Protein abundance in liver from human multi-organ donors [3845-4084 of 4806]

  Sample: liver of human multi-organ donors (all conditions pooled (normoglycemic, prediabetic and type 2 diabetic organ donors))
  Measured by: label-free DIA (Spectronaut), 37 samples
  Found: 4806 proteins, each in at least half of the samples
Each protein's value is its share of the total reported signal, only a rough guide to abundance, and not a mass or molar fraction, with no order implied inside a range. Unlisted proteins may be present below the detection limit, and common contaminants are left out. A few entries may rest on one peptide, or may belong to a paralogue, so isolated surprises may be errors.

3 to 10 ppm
{"Gene": "ABCF3", "Accession": "Q9NUQ8", "Description": "ATP-binding cassette sub-family F member 3"}
{"Gene": "ABRAXAS2", "Accession": "Q15018", "Description": "BRISC complex subunit Abraxas 2"}
{"Gene": "ADGRL2", "Accession": "O95490", "Description": "Adhesion G protein-coupled receptor L2"}
{"Gene": "AFM", "Accession": "P43652", "Description": "Afamin"}
{"Gene": "AGMO", "Accession": "Q6ZNB7", "Description": "Alkylglycerol monooxygenase"}
{"Gene": "AGPAT1", "Accession": "Q99943", "Description": "1-acyl-sn-glycerol-3-phosphate acyltransferase alpha"}
{"Gene": "AKT1", "Accession": "P31749", "Description": "RAC-alpha serine/threonine-protein kinase"}
{"Gene": "ALG9", "Accession": "Q9H6U8", "Description": "Alpha-1,2-mannosyltransferase ALG9"}
{"Gene": "ANK3", "Accession": "Q12955", "Description": "Ankyrin-3"}
{"Gene": "ANKRD28", "Accession": "O15084", "Description": "Serine/threonine-protein phosphatase 6 regulatory ankyrin repeat subunit A"}
{"Gene": "AP3M1", "Accession": "Q9Y2T2", "Description": "AP-3 complex subunit mu-1"}
{"Gene": "APOL1", "Accession": "O14791", "Description": "Apolipoprotein L1"}
{"Gene": "APOL3", "Accession": "O95236", "Description": "Apolipoprotein L3"}
{"Gene": "APP", "Accession": "P05067", "Description": "Amyloid-beta precursor protein"}
{"Gene": "ARFGAP3", "Accession": "Q9NP61", "Description": "ADP-ribosylation factor GTPase-activating protein 3"}
{"Gene": "ATE1", "Accession": "O95260", "Description": "Arginyl-tRNA--protein transferase 1"}
{"Gene": "ATG7", "Accession": "O95352", "Description": "Ubiquitin-like modifier-activating enzyme ATG7"}
{"Gene": "ATP6V0A1", "Accession": "Q93050", "Description": "V-type proton ATPase 116 kDa subunit a 1"}
{"Gene": "ATXN10", "Accession": "Q9UBB4", "Description": "Ataxin-10"}
{"Gene": "BICD2", "Accession": "Q8TD16", "Description": "Protein bicaudal D homolog 2"}
{"Gene": "BORCS6", "Accession": "Q96GS4", "Description": "BLOC-1-related complex subunit 6"}
{"Gene": "BRD4", "Accession": "O60885", "Description": "Bromodomain-containing protein 4"}
{"Gene": "BTD", "Accession": "P43251", "Description": "Biotinidase"}
{"Gene": "BUD23", "Accession": "O43709", "Description": "18S rRNA (guanine-N(7))-methyltransferase"}
{"Gene": "BUD31", "Accession": "P41223", "Description": "Protein BUD31 homolog"}
{"Gene": "C7", "Accession": "P10643", "Description": "Complement component C7"}
{"Gene": "CASP7", "Accession": "P55210", "Description": "Caspase-7"}
{"Gene": "CBX5", "Accession": "P45973", "Description": "Chromobox protein homolog 5"}
{"Gene": "CCDC25", "Accession": "Q86WR0", "Description": "Coiled-coil domain-containing protein 25"}
{"Gene": "CCDC9", "Accession": "Q9Y3X0", "Description": "Coiled-coil domain-containing protein 9"}
{"Gene": "CDH13", "Accession": "P55290", "Description": "Cadherin-13"}
{"Gene": "CDK11B", "Accession": "P21127", "Description": "Cyclin-dependent kinase 11B"}
{"Gene": "CDKN2AIP", "Accession": "Q9NXV6", "Description": "CDKN2A-interacting protein"}
{"Gene": "CELSR3", "Accession": "Q9NYQ7", "Description": "Cadherin EGF LAG seven-pass G-type receptor 3"}
{"Gene": "CEMIP2", "Accession": "Q9UHN6", "Description": "Cell surface hyaluronidase CEMIP2"}
{"Gene": "CHTOP", "Accession": "Q9Y3Y2", "Description": "Chromatin target of PRMT1 protein"}
{"Gene": "COG5", "Accession": "Q9UP83", "Description": "Conserved oligomeric Golgi complex subunit 5"}
{"Gene": "CPSF2", "Accession": "Q9P2I0", "Description": "Cleavage and polyadenylation specificity factor subunit 2"}
{"Gene": "CPSF3", "Accession": "Q9UKF6", "Description": "Cleavage and polyadenylation specificity factor subunit 3"}
{"Gene": "CUL4B", "Accession": "Q13620", "Description": "Cullin-4B"}
{"Gene": "CUL5", "Accession": "Q93034", "Description": "Cullin-5"}
{"Gene": "D2HGDH", "Accession": "Q8N465", "Description": "D-2-hydroxyglutarate dehydrogenase, mitochondrial"}
{"Gene": "DDX19B", "Accession": "Q9UMR2", "Description": "ATP-dependent RNA helicase DDX19B"}
{"Gene": "DFFA", "Accession": "O00273", "Description": "DNA fragmentation factor subunit alpha"}
{"Gene": "DHRSX", "Accession": "Q8N5I4", "Description": "Polyprenol dehydrogenase"}
{"Gene": "DIS3", "Accession": "Q9Y2L1", "Description": "Exosome complex exonuclease RRP44"}
{"Gene": "DNM1", "Accession": "Q05193", "Description": "Dynamin-1"}
{"Gene": "EEF2K", "Accession": "O00418", "Description": "Eukaryotic elongation factor 2 kinase"}
{"Gene": "EGLN1", "Accession": "Q9GZT9", "Description": "Egl nine homolog 1"}
{"Gene": "EHBP1", "Accession": "Q8NDI1", "Description": "EH domain-binding protein 1"}
{"Gene": "EIF4EBP2", "Accession": "Q13542", "Description": "Eukaryotic translation initiation factor 4E-binding protein 2"}
{"Gene": "EIF4G2", "Accession": "P78344", "Description": "Eukaryotic translation initiation factor 4 gamma 2"}
{"Gene": "EMC3", "Accession": "Q9P0I2", "Description": "ER membrane protein complex subunit 3"}
{"Gene": "ENTPD1", "Accession": "P49961", "Description": "Ectonucleoside triphosphate diphosphohydrolase 1"}
{"Gene": "EPM2AIP1", "Accession": "Q7L775", "Description": "EPM2A-interacting protein 1"}
{"Gene": "ESAM", "Accession": "Q96AP7", "Description": "Endothelial cell-selective adhesion molecule"}
{"Gene": "ESRP2", "Accession": "Q9H6T0", "Description": "Epithelial splicing regulatory protein 2"}
{"Gene": "EXOC5", "Accession": "O00471", "Description": "Exocyst complex component 5"}
{"Gene": "EXOC7", "Accession": "Q9UPT5", "Description": "Exocyst complex component 7"}
{"Gene": "EXOSC10", "Accession": "Q01780", "Description": "Exosome complex component 10"}
{"Gene": "EXOSC7", "Accession": "Q15024", "Description": "Exosome complex component RRP42"}
{"Gene": "FAM114A2", "Accession": "Q9NRY5", "Description": "Protein FAM114A2"}
{"Gene": "FAM177A1", "Accession": "Q8N128", "Description": "Protein FAM177A1"}
{"Gene": "FAM210B", "Accession": "Q96KR6", "Description": "Protein FAM210B, mitochondrial"}
{"Gene": "FARP2", "Accession": "O94887", "Description": "FERM, ARHGEF and pleckstrin domain-containing protein 2"}
{"Gene": "FBXO22", "Accession": "Q8NEZ5", "Description": "F-box only protein 22"}
{"Gene": "FCSK", "Accession": "Q8N0W3", "Description": "L-fucose kinase"}
{"Gene": "FTSJ3", "Accession": "Q8IY81", "Description": "pre-rRNA 2'-O-ribose RNA methyltransferase FTSJ3"}
{"Gene": "FUCA2", "Accession": "Q9BTY2", "Description": "Plasma alpha-L-fucosidase"}
{"Gene": "GAP43", "Accession": "P17677", "Description": "Neuromodulin"}
{"Gene": "GBP2", "Accession": "P32456", "Description": "Guanylate-binding protein 2"}
{"Gene": "GFER", "Accession": "P55789", "Description": "FAD-linked sulfhydryl oxidase ALR"}
{"Gene": "GLTPD2", "Accession": "A6NH11", "Description": "Glycolipid transfer protein domain-containing protein 2"}
{"Gene": "GSK3A", "Accession": "P49840", "Description": "Glycogen synthase kinase-3 alpha"}
{"Gene": "GYG2", "Accession": "O15488", "Description": "Glycogenin-2"}
{"Gene": "HERPUD1", "Accession": "Q15011", "Description": "Homocysteine-responsive endoplasmic reticulum-resident ubiquitin-like domain member 1 protein"}
{"Gene": "HIP1", "Accession": "O00291", "Description": "Huntingtin-interacting protein 1"}
{"Gene": "HKDC1", "Accession": "Q2TB90", "Description": "Hexokinase HKDC1"}
{"Gene": "HNRNPLL", "Accession": "Q8WVV9", "Description": "Heterogeneous nuclear ribonucleoprotein L-like"}
{"Gene": "HTATSF1", "Accession": "O43719", "Description": "17S U2 SnRNP complex component HTATSF1"}
{"Gene": "IDNK", "Accession": "Q5T6J7", "Description": "Probable gluconokinase"}
{"Gene": "IFI16", "Accession": "Q16666", "Description": "Gamma-interferon-inducible protein 16"}
{"Gene": "IFITM2", "Accession": "Q01629", "Description": "Interferon-induced transmembrane protein 2"}
{"Gene": "IGBP1", "Accession": "P78318", "Description": "Immunoglobulin-binding protein 1"}
{"Gene": "IL16", "Accession": "Q14005", "Description": "Pro-interleukin-16"}
{"Gene": "ILKAP", "Accession": "Q9H0C8", "Description": "Integrin-linked kinase-associated serine/threonine phosphatase 2C"}
{"Gene": "INPP1", "Accession": "P49441", "Description": "Inositol polyphosphate 1-phosphatase"}
{"Gene": "INPP5K", "Accession": "Q9BT40", "Description": "Inositol polyphosphate 5-phosphatase K"}
{"Gene": "JAK1", "Accession": "P23458", "Description": "Tyrosine-protein kinase JAK1"}
{"Gene": "KANK3", "Accession": "Q6NY19", "Description": "KN motif and ankyrin repeat domain-containing protein 3"}
{"Gene": "KIF21A", "Accession": "Q7Z4S6", "Description": "Kinesin-like protein KIF21A"}
{"Gene": "LAMB3", "Accession": "Q13751", "Description": "Laminin subunit beta-3"}
{"Gene": "LIME1", "Accession": "Q9H400", "Description": "Lck-interacting transmembrane adapter 1"}
{"Gene": "LMF1", "Accession": "Q96S06", "Description": "Lipase maturation factor 1"}
{"Gene": "LONP2", "Accession": "Q86WA8", "Description": "Lon protease homolog 2, peroxisomal"}
{"Gene": "LPXN", "Accession": "O60711", "Description": "Leupaxin"}
{"Gene": "LTN1", "Accession": "O94822", "Description": "E3 ubiquitin-protein ligase listerin"}
{"Gene": "LXN", "Accession": "Q9BS40", "Description": "Latexin"}
{"Gene": "LYRM4", "Accession": "Q9HD34", "Description": "LYR motif-containing protein 4"}
{"Gene": "MAN1C1", "Accession": "Q9NR34", "Description": "Mannosyl-oligosaccharide 1,2-alpha-mannosidase IC"}
{"Gene": "MAP4K4", "Accession": "O95819", "Description": "Mitogen-activated protein kinase kinase kinase kinase 4"}
{"Gene": "MBLAC2", "Accession": "Q68D91", "Description": "Acyl-coenzyme A thioesterase MBLAC2"}
{"Gene": "MCM3", "Accession": "P25205", "Description": "DNA replication licensing factor MCM3"}
{"Gene": "MFAP1", "Accession": "P55081", "Description": "Microfibrillar-associated protein 1"}
{"Gene": "MFGE8", "Accession": "Q08431", "Description": "Lactadherin"}
{"Gene": "MFSD1", "Accession": "Q9H3U5", "Description": "Lysosomal dipeptide transporter MFSD1"}
{"Gene": "MGP", "Accession": "P08493", "Description": "Matrix Gla protein"}
{"Gene": "MINPP1", "Accession": "Q9UNW1", "Description": "Multiple inositol polyphosphate phosphatase 1"}
{"Gene": "MIPEP", "Accession": "Q99797", "Description": "Mitochondrial intermediate peptidase"}
{"Gene": "MISP3", "Accession": "Q96FF7", "Description": "Uncharacterized protein MISP3"}
{"Gene": "MME", "Accession": "P08473", "Description": "Neprilysin"}
{"Gene": "MMS19", "Accession": "Q96T76", "Description": "MMS19 nucleotide excision repair protein homolog"}
{"Gene": "MON2", "Accession": "Q7Z3U7", "Description": "Protein MON2 homolog"}
{"Gene": "MRPL10", "Accession": "Q7Z7H8", "Description": "Large ribosomal subunit protein uL10m"}
{"Gene": "MRPL30", "Accession": "Q8TCC3", "Description": "Large ribosomal subunit protein uL30m"}
{"Gene": "MRPL48", "Accession": "Q96GC5", "Description": "Large ribosomal subunit protein mL48"}
{"Gene": "MRPL9", "Accession": "Q9BYD2", "Description": "Large ribosomal subunit protein bL9m"}
{"Gene": "MRPS5", "Accession": "P82675", "Description": "Small ribosomal subunit protein uS5m"}
{"Gene": "MTM1", "Accession": "Q13496", "Description": "Myotubularin"}
{"Gene": "MTMR9", "Accession": "Q96QG7", "Description": "Myotubularin-related protein 9"}
{"Gene": "MYBBP1A", "Accession": "Q9BQG0", "Description": "Myb-binding protein 1A"}
{"Gene": "MYOF", "Accession": "Q9NZM1", "Description": "Myoferlin"}
{"Gene": "NDUFAF7", "Accession": "Q7L592", "Description": "Protein arginine methyltransferase NDUFAF7, mitochondrial"}
{"Gene": "NOS1AP", "Accession": "O75052", "Description": "Carboxyl-terminal PDZ ligand of neuronal nitric oxide synthase protein"}
{"Gene": "NOSIP", "Accession": "Q9Y314", "Description": "Nitric oxide synthase-interacting protein"}
{"Gene": "NPEPL1", "Accession": "Q8NDH3", "Description": "Probable aminopeptidase NPEPL1"}
{"Gene": "NUDT19", "Accession": "A8MXV4", "Description": "Acyl-coenzyme A diphosphatase NUDT19"}
{"Gene": "NUP50", "Accession": "Q9UKX7", "Description": "Nuclear pore complex protein Nup50"}
{"Gene": "OGA", "Accession": "O60502", "Description": "Protein O-GlcNAcase"}
{"Gene": "PACS1", "Accession": "Q6VY07", "Description": "Phosphofurin acidic cluster sorting protein 1"}
{"Gene": "PALM", "Accession": "O75781", "Description": "Paralemmin-1"}
{"Gene": "PARP4", "Accession": "Q9UKK3", "Description": "Protein mono-ADP-ribosyltransferase PARP4"}
{"Gene": "PDCL3", "Accession": "Q9H2J4", "Description": "Phosducin-like protein 3"}
{"Gene": "PDGFRB", "Accession": "P09619", "Description": "Platelet-derived growth factor receptor beta"}
{"Gene": "PDS5A", "Accession": "Q29RF7", "Description": "Sister chromatid cohesion protein PDS5 homolog A"}
{"Gene": "PDSS2", "Accession": "Q86YH6", "Description": "All trans-polyprenyl-diphosphate synthase PDSS2"}
{"Gene": "PEX3", "Accession": "P56589", "Description": "Peroxisomal biogenesis factor 3"}
{"Gene": "PHLDB2", "Accession": "Q86SQ0", "Description": "Pleckstrin homology-like domain family B member 2"}
{"Gene": "PLA2G15", "Accession": "Q8NCC3", "Description": "Lysosomal phospholipase A and acyltransferase"}
{"Gene": "PLBD1", "Accession": "Q6P4A8", "Description": "Phospholipase B-like 1"}
{"Gene": "PLIN4", "Accession": "Q96Q06", "Description": "Perilipin-4"}
{"Gene": "PLSCR1", "Accession": "O15162", "Description": "Phospholipid scramblase 1"}
{"Gene": "PLXNB1", "Accession": "O43157", "Description": "Plexin-B1"}
{"Gene": "POLR2A", "Accession": "P24928", "Description": "DNA-directed RNA polymerase II subunit RPB1"}
{"Gene": "PPP4R2", "Accession": "Q9NY27", "Description": "Serine/threonine-protein phosphatase 4 regulatory subunit 2"}
{"Gene": "PRKRA", "Accession": "O75569", "Description": "Interferon-inducible double-stranded RNA-dependent protein kinase activator A"}
{"Gene": "PRNP", "Accession": "P04156", "Description": "Major prion protein"}
{"Gene": "PROCR", "Accession": "Q9UNN8", "Description": "Endothelial protein C receptor"}
{"Gene": "PRP4K", "Accession": "Q13523", "Description": "Serine/threonine-protein kinase PRP4 homolog"}
{"Gene": "PRXL2B", "Accession": "Q8TBF2", "Description": "Prostamide/prostaglandin F synthase"}
{"Gene": "PSME4", "Accession": "Q14997", "Description": "Proteasome activator complex subunit 4"}
{"Gene": "PSTPIP2", "Accession": "Q9H939", "Description": "Proline-serine-threonine phosphatase-interacting protein 2"}
{"Gene": "PZP", "Accession": "P20742", "Description": "Pregnancy zone protein"}
{"Gene": "RAB31", "Accession": "Q13636", "Description": "Ras-related protein Rab-31"}
{"Gene": "RAD21", "Accession": "O60216", "Description": "Double-strand-break repair protein rad21 homolog"}
{"Gene": "RAI14", "Accession": "Q9P0K7", "Description": "Ankycorbin"}
{"Gene": "RANBP3", "Accession": "Q9H6Z4", "Description": "Ran-binding protein 3"}
{"Gene": "RBM26", "Accession": "Q5T8P6", "Description": "RNA-binding protein 26"}
{"Gene": "RBM42", "Accession": "Q9BTD8", "Description": "RNA-binding protein 42"}
{"Gene": "RBPMS", "Accession": "Q93062", "Description": "RNA-binding protein with multiple splicing"}
{"Gene": "RELCH", "Accession": "Q9P260", "Description": "RAB11-binding protein RELCH"}
{"Gene": "RFC3", "Accession": "P40938", "Description": "Replication factor C subunit 3"}
{"Gene": "RIGI", "Accession": "O95786", "Description": "Antiviral innate immune response receptor RIG-I"}
{"Gene": "RNF123", "Accession": "Q5XPI4", "Description": "E3 ubiquitin-protein ligase RNF123"}
{"Gene": "RNF213", "Accession": "Q63HN8", "Description": "E3 ubiquitin-protein ligase RNF213"}
{"Gene": "RRAGC", "Accession": "Q9HB90", "Description": "Ras-related GTP-binding protein C"}
{"Gene": "RRP1", "Accession": "P56182", "Description": "Ribosomal RNA processing protein 1 homolog A"}
{"Gene": "RUFY1", "Accession": "Q96T51", "Description": "RUN and FYVE domain-containing protein 1"}
{"Gene": "RWDD2B", "Accession": "P57060", "Description": "RWD domain-containing protein 2B"}
{"Gene": "SAFB2", "Accession": "Q14151", "Description": "Scaffold attachment factor B2"}
{"Gene": "SCAMP1", "Accession": "O15126", "Description": "Secretory carrier-associated membrane protein 1"}
{"Gene": "SEC14L4", "Accession": "Q9UDX3", "Description": "SEC14-like protein 4"}
{"Gene": "SELENOS", "Accession": "Q9BQE4", "Description": "Selenoprotein S"}
{"Gene": "SFT2D2", "Accession": "O95562", "Description": "Vesicle transport protein SFT2B"}
{"Gene": "SGSH", "Accession": "P51688", "Description": "N-sulphoglucosamine sulphohydrolase"}
{"Gene": "SH2D4A", "Accession": "Q9H788", "Description": "SH2 domain-containing protein 4A"}
{"Gene": "SIGLEC9", "Accession": "Q9Y336", "Description": "Sialic acid-binding Ig-like lectin 9"}
{"Gene": "SLC12A4", "Accession": "Q9UP95", "Description": "Solute carrier family 12 member 4"}
{"Gene": "SLC2A10", "Accession": "O95528", "Description": "Solute carrier family 2, facilitated glucose transporter member 10"}
{"Gene": "SLC33A1", "Accession": "O00400", "Description": "Acetyl-coenzyme A transporter 1"}
{"Gene": "SLC6A12", "Accession": "P48065", "Description": "Sodium- and chloride-dependent betaine transporter"}
{"Gene": "SLTM", "Accession": "Q9NWH9", "Description": "SAFB-like transcription modulator"}
{"Gene": "SMCHD1", "Accession": "A6NHR9", "Description": "Structural maintenance of chromosomes flexible hinge domain-containing protein 1"}
{"Gene": "SMIM1", "Accession": "B2RUZ4", "Description": "Small integral membrane protein 1"}
{"Gene": "SNCG", "Accession": "O76070", "Description": "Gamma-synuclein"}
{"Gene": "SNW1", "Accession": "Q13573", "Description": "SNW domain-containing protein 1"}
{"Gene": "SNX4", "Accession": "O95219", "Description": "Sorting nexin-4"}
{"Gene": "SPG7", "Accession": "Q9UQ90", "Description": "Mitochondrial inner membrane m-AAA protease component paraplegin"}
{"Gene": "SPPL2A", "Accession": "Q8TCT8", "Description": "Signal peptide peptidase-like 2A"}
{"Gene": "SRA1", "Accession": "Q9HD15", "Description": "Steroid receptor RNA activator 1"}
{"Gene": "STAMBP", "Accession": "O95630", "Description": "STAM-binding protein"}
{"Gene": "STS", "Accession": "P08842", "Description": "Steryl-sulfatase"}
{"Gene": "STXBP1", "Accession": "P61764", "Description": "Syntaxin-binding protein 1"}
{"Gene": "SVIL", "Accession": "O95425", "Description": "Supervillin"}
{"Gene": "TANC2", "Accession": "Q9HCD6", "Description": "Protein TANC2"}
{"Gene": "TAOK1", "Accession": "Q7L7X3", "Description": "Serine/threonine-protein kinase TAO1"}
{"Gene": "TAP1", "Accession": "Q03518", "Description": "Antigen peptide transporter 1"}
{"Gene": "TBC1D22A", "Accession": "Q8WUA7", "Description": "TBC1 domain family member 22A"}
{"Gene": "TBC1D23", "Accession": "Q9NUY8", "Description": "TBC1 domain family member 23"}
{"Gene": "TBC1D4", "Accession": "O60343", "Description": "TBC1 domain family member 4"}
{"Gene": "TDO2", "Accession": "P48775", "Description": "Tryptophan 2,3-dioxygenase"}
{"Gene": "TERF2IP", "Accession": "Q9NYB0", "Description": "Telomeric repeat-binding factor 2-interacting protein 1"}
{"Gene": "TFIP11", "Accession": "Q9UBB9", "Description": "Tuftelin-interacting protein 11"}
{"Gene": "TIMM29", "Accession": "Q9BSF4", "Description": "Mitochondrial import inner membrane translocase subunit Tim29"}
{"Gene": "TIMMDC1", "Accession": "Q9NPL8", "Description": "Complex I assembly factor TIMMDC1, mitochondrial"}
{"Gene": "TMEM176A", "Accession": "Q96HP8", "Description": "Transmembrane protein 176A"}
{"Gene": "TNFAIP2", "Accession": "Q03169", "Description": "Tumor necrosis factor alpha-induced protein 2"}
{"Gene": "TNIP1", "Accession": "Q15025", "Description": "TNFAIP3-interacting protein 1"}
{"Gene": "TOE1", "Accession": "Q96GM8", "Description": "Target of EGR1 protein 1"}
{"Gene": "TRAPPC5", "Accession": "Q8IUR0", "Description": "Trafficking protein particle complex subunit 5"}
{"Gene": "TSEN15", "Accession": "Q8WW01", "Description": "tRNA-splicing endonuclease subunit Sen15"}
{"Gene": "TXNDC15", "Accession": "Q96J42", "Description": "Thioredoxin domain-containing protein 15"}
{"Gene": "UBAP2L", "Accession": "Q14157", "Description": "Ubiquitin-associated protein 2-like"}
{"Gene": "UBE3A", "Accession": "Q05086", "Description": "Ubiquitin-protein ligase E3A"}
{"Gene": "UBFD1", "Accession": "O14562", "Description": "Ubiquitin domain-containing protein UBFD1"}
{"Gene": "UBXN8", "Accession": "O00124", "Description": "UBX domain-containing protein 8"}
{"Gene": "UPF2", "Accession": "Q9HAU5", "Description": "Regulator of nonsense transcripts 2"}
{"Gene": "UTP4", "Accession": "Q969X6", "Description": "U3 small nucleolar RNA-associated protein 4 homolog"}
{"Gene": "VAMP4", "Accession": "O75379", "Description": "Vesicle-associated membrane protein 4"}
{"Gene": "VARS2", "Accession": "A0A0A0MTG1", "Description": "Isoform of Q5ST30, Valine--tRNA ligase, mitochondrial"}
{"Gene": "VPS26C", "Accession": "O14972", "Description": "Vacuolar protein sorting-associated protein 26C"}
{"Gene": "VPS33B", "Accession": "Q9H267", "Description": "Vacuolar protein sorting-associated protein 33B"}
{"Gene": "VWA5A", "Accession": "O00534", "Description": "von Willebrand factor A domain-containing protein 5A"}
{"Gene": "WASHC2A", "Accession": "Q641Q2", "Description": "WASH complex subunit 2A"}
{"Gene": "WASHC4", "Accession": "Q2M389", "Description": "WASH complex subunit 4"}
{"Gene": "WASHC5", "Accession": "Q12768", "Description": "WASH complex subunit 5"}
{"Gene": "WDR26", "Accession": "Q9H7D7", "Description": "WD repeat-containing protein 26"}
{"Gene": "WDR33", "Accession": "Q9C0J8", "Description": "pre-mRNA 3' end processing protein WDR33"}
{"Gene": "WDR43", "Accession": "Q15061", "Description": "WD repeat-containing protein 43"}
{"Gene": "WDR44", "Accession": "Q5JSH3", "Description": "WD repeat-containing protein 44"}
{"Gene": "WDR81", "Accession": "Q562E7", "Description": "WD repeat-containing protein 81"}
{"Gene": "XPOT", "Accession": "O43592", "Description": "Exportin-T"}
{"Gene": "XRCC1", "Accession": "P18887", "Description": "DNA repair protein XRCC1"}
{"Gene": "YIF1A", "Accession": "O95070", "Description": "Protein YIF1A"}
{"Gene": "YLPM1", "Accession": "P49750", "Description": "YLP motif-containing protein 1"}
{"Gene": "ZC3H11A", "Accession": "O75152", "Description": "Zinc finger CCCH domain-containing protein 11A"}
{"Gene": "ZC3H14", "Accession": "Q6PJT7", "Description": "Zinc finger CCCH domain-containing protein 14"}
{"Gene": "ZCCHC8", "Accession": "Q6NZY4", "Description": "Zinc finger CCHC domain-containing protein 8"}
{"Gene": "ZFYVE16", "Accession": "Q7Z3T8", "Description": "Zinc finger FYVE domain-containing protein 16"}
{"Gene": "ZNF428", "Accession": "Q96B54", "Description": "Zinc finger protein 428"}